## UMOD (Uromodulin), Felis catus

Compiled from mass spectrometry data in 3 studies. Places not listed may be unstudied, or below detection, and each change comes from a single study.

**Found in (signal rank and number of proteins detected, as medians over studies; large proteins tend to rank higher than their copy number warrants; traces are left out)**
urine: rank 4 of 200 (1 study)
renal medulla: rank 410 of 2400 (1 study)
renal cortex: rank 480 of 2600 (1 study)

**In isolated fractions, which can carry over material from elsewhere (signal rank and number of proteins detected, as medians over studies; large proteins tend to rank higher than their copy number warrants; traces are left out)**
kidney, amyloid fibril extract: rank 35 of 390 (1 study)